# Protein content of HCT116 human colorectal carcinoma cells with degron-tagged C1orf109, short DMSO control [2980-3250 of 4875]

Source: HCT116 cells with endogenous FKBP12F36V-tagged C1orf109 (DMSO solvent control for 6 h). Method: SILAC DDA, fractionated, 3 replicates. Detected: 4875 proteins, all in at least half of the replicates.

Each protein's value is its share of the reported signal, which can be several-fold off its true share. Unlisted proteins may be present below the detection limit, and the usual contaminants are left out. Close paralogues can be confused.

rank	gene name	accession	amount (ppm)	seen in
2980	MINPP1	Q9UNW1	27	3/3
2981	RHOT1	Q8IXI2	27	3/3
2982	PHIP	Q8WWQ0	27	3/3
2983	FLOT1	O75955	27	3/3
2984	TMCO1	Q9UM00	27	2/3
2985	ISCU	Q9H1K1	27	2/3
2986	TBC1D10A	Q9BXI6	27	3/3
2987	GCC1	Q96CN9	27	2/3
2988	RB1	P06400	27	3/3
2989	CETN2	P41208	27	3/3
2990	REXO4	Q9GZR2	27	3/3
2991	ABLIM1	O14639	27	2/3
2992	MRM1	Q6IN84	27	3/3
2993	DDX55	Q8NHQ9	27	3/3
2994	PDZD8	Q8NEN9	27	3/3
2995	ORC2	Q13416	27	3/3
2996	GADD45GIP1	Q8TAE8	27	3/3
2997	SAR1B	Q9Y6B6	27	3/3
2998	UHRF1	Q96T88	27	3/3
2999	BPHL	Q86WA6	27	2/3
3000	C1orf52	Q8N6N3	27	2/3
3001	SEH1L	Q96EE3	27	3/3
3002	C19orf53	Q9UNZ5	27	3/3
3003	NOP9	Q86U38	27	3/3
3004	ITSN2	Q9NZM3	27	3/3
3005	RACGAP1	Q9H0H5	27	3/3
3006	C8orf33	Q9H7E9	27	3/3
3007	MED15	Q96RN5	27	3/3
3008	COL6A1	P12109	27	3/3
3009	DIS3L2	Q8IYB7	27	3/3
3010	VPS33B	Q9H267	26	3/3
3011	SLC25A20	O43772	26	3/3
3012	NOL11	Q9H8H0	26	3/3
3013	MORC3	Q14149	26	2/3
3014	GABPB1	Q06547	26	3/3
3015	WASHC2A	Q641Q2	26	3/3
3016	SOX9	P48436	26	3/3
3017	FUCA1	P04066	26	3/3
3018	BSPRY	Q5W0U4	26	2/3
3019	KIAA1217	Q5T5P2	26	2/3
3020	MBD3	O95983	26	3/3
3021	CYP51A1	Q16850	26	3/3
3022	ELMOD2	Q8IZ81	26	3/3
3023	STXBP1	P61764	26	2/3
3024	WNK1	Q9H4A3	26	3/3
3025	LCMT1	Q9UIC8	26	3/3
3026	PCM1	A0A5H1ZRS1	26	2/3
3027	BOD1L1	Q8NFC6	26	2/3
3028	EPN3	Q9H201	26	3/3
3029	MRPL21	Q7Z2W9	26	3/3
3030	RNF214	Q8ND24	26	3/3
3031	PDF	Q9HBH1	26	3/3
3032	CWF19L1	Q69YN2	26	3/3
3033	MTERF3	Q96E29	26	3/3
3034	AFAP1	Q8N556	26	2/3
3035	GRIPAP1	Q4V328	26	3/3
3036	PRPSAP1	Q14558	26	3/3
3037	PINX1	Q96BK5	26	3/3
3038	VKORC1L1	Q8N0U8	26	3/3
3039	JCAD	Q9P266	26	3/3
3040	RRAS2	P62070	26	3/3
3041	PATJ	Q8NI35	26	3/3
3042	USP8	P40818	26	3/3
3043	SDE2	Q6IQ49	26	3/3
3044	ANKFY1	Q9P2R3	26	3/3
3045	FXR2	P51116	26	3/3
3046	RBM33	Q96EV2	26	3/3
3047	CRYZL1	O95825	26	3/3
3048	NOM1	Q5C9Z4	26	2/3
3049	MED8	Q96G25	26	3/3
3050	PDLIM3	Q53GG5	26	3/3
3051	MRPL2	Q5T653	26	2/3
3052	RAB9A	P51151	25	3/3
3053	GTPBP3	Q969Y2	25	3/3
3054	CUX1	P39880	25	3/3
3055	PTRH1	Q86Y79	25	3/3
3056	CHD2	O14647	25	2/3
3057	MRPS21	P82921	25	3/3
3058	SEC63	Q9UGP8	25	3/3
3059	NUBP1	P53384	25	3/3
3060	RBM19	Q9Y4C8	25	3/3
3061	PRRC2B	Q5JSZ5	25	2/3
3062	LPCAT3	Q6P1A2	25	3/3
3063	COQ8B	Q96D53	25	3/3
3064	MRPS11	P82912	25	2/3
3065	STXBP3	O00186	25	3/3
3066	TMED1	Q13445	25	3/3
3067	DGKA	P23743	25	2/3
3068	PTPMT1	Q8WUK0	25	3/3
3069	LUC7L	Q9NQ29	25	3/3
3070	NR2C2AP	Q86WQ0	25	3/3
3071	GNAI3	P08754	25	3/3
3072	HDAC4	P56524	25	2/3
3073	PRCC	Q92733	25	2/3
3074	EXOSC8	Q96B26	25	3/3
3075	ANKHD1	Q8IWZ3	25	2/3
3076	ZNG1A/ZNG1B/ZNG1C/…	Q9BRT8	25	3/3
3077	SMURF2	Q9HAU4	25	2/3
3078	UBL5	Q9BZL1	25	3/3
3079	DPM3	Q9P2X0	25	3/3
3080	CTSL	P07711	25	3/3
3081	URB2	Q14146	25	2/3
3082	MRI1	Q9BV20	25	3/3
3083	SMAD2	Q15796	25	3/3
3084	CMTM7	Q96FZ5	25	3/3
3085	METTL14	Q9HCE5	25	3/3
3086	RIOK1	Q9BRS2	25	2/3
3087	MICB	Q29980	25	3/3
3088	SUOX	P51687	25	3/3
3089	ARFGAP2	Q8N6H7	25	2/3
3090	HGH1	Q9BTY7	25	3/3
3091	TBC1D10B	Q4KMP7	25	3/3
3092	SUGP2	Q8IX01	25	3/3
3093	SERPINE2	P07093	25	3/3
3094	TMEM87A	Q8NBN3	25	3/3
3095	CDIPT	O14735	25	2/3
3096	PHC2	Q8IXK0	25	2/3
3097	THOC7	Q6I9Y2	25	3/3
3098	SUZ12	Q15022	24	3/3
3099	RETREG3	Q86VR2	24	3/3
3100	RPS6KB1	P23443	24	2/3
3101	MECR	Q9BV79	24	3/3
3102	UBE2G2	P60604	24	3/3
3103	CLIP2	Q9UDT6	24	3/3
3104	PRKAA1	Q13131	24	3/3
3105	OSBPL9	Q96SU4	24	2/3
3106	JAGN1	Q8N5M9	24	3/3
3107	GIT1	Q9Y2X7	24	3/3
3108	PPP6C	O00743	24	3/3
3109	EPN2	O95208	24	3/3
3110	FAH	P16930	24	3/3
3111	KIAA2013	Q8IYS2	24	2/3
3112	STRN4	Q9NRL3	24	3/3
3113	MID1	O15344	24	3/3
3114	RRM1	P23921	24	3/3
3115	SMN1	Q16637	24	3/3
3116	FOXK2	Q01167	24	3/3
3117	GALNS	P34059	24	3/3
3118	BAG5	Q9UL15	24	3/3
3119	AASDHPPT	Q9NRN7	24	3/3
3120	SMARCA1	P28370	24	2/3
3121	TOP2B	Q02880	24	3/3
3122	THAP12	O43422	24	3/3
3123	NCAM1	P13591	24	3/3
3124	MVK	Q03426	24	3/3
3125	NDUFV3	P56181	24	3/3
3126	DPYSL3	Q14195	24	3/3
3127	RIOX2	Q8IUF8	24	3/3
3128	NUP58	Q9BVL2	24	3/3
3129	CD2BP2	O95400	24	2/3
3130	MVB12A	Q96EY5	24	2/3
3131	NAPA	P54920	24	2/3
3132	CLEC16A	Q2KHT3	24	2/3
3133	PPIE	Q9UNP9	24	3/3
3134	RRM2B	Q7LG56	24	3/3
3135	CPSF4	O95639	24	3/3
3136	TRMT6	Q9UJA5	24	3/3
3137	FAM169A	Q9Y6X4	24	3/3
3138	PEX11B	O96011	24	3/3
3139	CYP24A1	Q07973	24	3/3
3140	BCKDK	O14874	24	3/3
3141	GRN	P28799	23	3/3
3142	MED14	O60244	23	2/3
3143	ZNF28/ZNF765/ZNF468/…	P17035	23	3/3
3144	ADAM17	P78536	23	3/3
3145	SDCBP	O00560	23	3/3
3146	NEK9	Q8TD19	23	3/3
3147	SLC20A1	Q8WUM9	23	2/3
3148	CIAO1	O76071	23	3/3
3149	PEX19	P40855	23	3/3
3150	WDR70	Q9NW82	23	2/3
3151	TBC1D23	Q9NUY8	23	3/3
3152	MARK1	Q9P0L2	23	3/3
3153	VARS2	Q5ST30	23	3/3
3154	INTS13	Q9NVM9	23	3/3
3155	GTF3C5	Q9Y5Q8	23	3/3
3156	CCDC186	Q7Z3E2	23	3/3
3157	SLC7A11	Q9UPY5	23	3/3
3158	EPS15	P42566	23	3/3
3159	PPM1L	Q5SGD2	23	2/3
3160	RAB31	Q13636	23	3/3
3161	ARHGEF10	O15013	23	2/3
3162	PSMF1	Q92530	23	3/3
3163	MRPL22	Q9NWU5	23	2/3
3164	PLXNA1	Q9UIW2	23	2/3
3165	ADGRE5	P48960	23	3/3
3166	ELP3	Q9H9T3	23	3/3
3167	PPM1A	P35813	23	3/3
3168	CCDC25	Q86WR0	23	3/3
3169	APLP2	Q06481	23	3/3
3170	COG5	Q9UP83	23	3/3
3171	TMEM201	Q5SNT2	23	3/3
3172	SAAL1	Q96ER3	23	3/3
3173	WDFY1	Q8IWB7	23	2/3
3174	GOLPH3	Q9H4A6	23	2/3
3175	NUB1	Q9Y5A7	23	3/3
3176	PQBP1	O60828	23	3/3
3177	TIMMDC1	Q9NPL8	23	3/3
3178	CDKN2AIP	Q9NXV6	23	2/3
3179	SVIL	O95425	23	3/3
3180	HIF1AN	Q9NWT6	23	3/3
3181	GALM	Q96C23	23	3/3
3182	TRIP4	Q15650	23	3/3
3183	PET100	P0DJ07	23	3/3
3184	SULT2B1	O00204	23	3/3
3185	PTPN12	Q05209	23	3/3
3186	KDSR	Q06136	23	3/3
3187	LRRC57	Q8N9N7	23	3/3
3188	ZFAND1	Q8TCF1	23	3/3
3189	GLIPR2	Q9H4G4	23	3/3
3190	WAC	Q9BTA9	23	3/3
3191	VAMP7	P51809	23	3/3
3192	DDX49	Q9Y6V7	23	3/3
3193	TTC9C	Q8N5M4	23	3/3
3194	RBM27	Q9P2N5	23	3/3
3195	DEF6	Q9H4E7	23	2/3
3196	INTS3	Q68E01	22	3/3
3197	SH2D4A	Q9H788	22	3/3
3198	POLR3A	O14802	22	2/3
3199	GOSR2	O14653	22	3/3
3200	SNX4	O95219	22	3/3
3201	ARFIP2	P53365	22	2/3
3202	SELENOS	Q9BQE4	22	3/3
3203	CUL4A	Q13619	22	3/3
3204	HELLS	Q9NRZ9	22	3/3
3205	SEZ6L2	Q6UXD5	22	3/3
3206	RTF1	Q92541	22	3/3
3207	NCAPH	Q15003	22	3/3
3208	INTS11	Q5TA45	22	3/3
3209	NDUFAF1	Q9Y375	22	3/3
3210	OGFOD1	Q8N543	22	2/3
3211	GUF1	Q8N442	22	3/3
3212	RPS6KA3	P51812	22	2/3
3213	EIF2B4	Q9UI10	22	3/3
3214	VPS37B	Q9H9H4	22	3/3
3215	DHX40	Q8IX18	22	3/3
3216	TMEM126A	Q9H061	22	3/3
3217	MAP2	P11137	22	3/3
3218	FN3KRP	Q9HA64	22	3/3
3219	NDUFS7	O75251	22	3/3
3220	RPUSD2	Q8IZ73	22	3/3
3221	ACSF2	Q96CM8	22	3/3
3222	HERC2	O95714	22	2/3
3223	PEA15	Q15121	22	3/3
3224	EXOC8	Q8IYI6	22	3/3
3225	CASP6	P55212	22	3/3
3226	SNX18	Q96RF0	22	2/3
3227	LSM14A	Q8ND56	22	3/3
3228	WDR89	Q96FK6	22	3/3
3229	MAPRE3	Q9UPY8	22	2/3
3230	B3GAT3	O94766	22	3/3
3231	GCFC2	P16383	22	2/3
3232	ARHGEF18	Q6ZSZ5	22	3/3
3233	RTN1	Q16799	22	3/3
3234	COX7B	P24311	22	2/3
3235	SDF2	Q99470	22	3/3
3236	GPX8	Q8TED1	22	3/3
3237	ANKS1A	A0A3B3ISP1	22	2/3
3238	XPC	Q01831	22	3/3
3239	ITCH	Q96J02	22	3/3
3240	MACROD1	Q9BQ69	22	3/3
3241	ATG3	Q9NT62	22	3/3
3242	CASP7	P55210	22	2/3
3243	TMEM209	Q96SK2	22	3/3
3244	RNGTT	O60942	22	3/3
3245	RCC1L	Q96I51	22	3/3
3246	ASPSCR1	Q9BZE9	22	3/3
3247	NFAT5	O94916	22	3/3
3248	RINT1	Q6NUQ1	22	3/3
3249	STX8	Q9UNK0	22	2/3
3250	MEPCE	Q7L2J0	22	3/3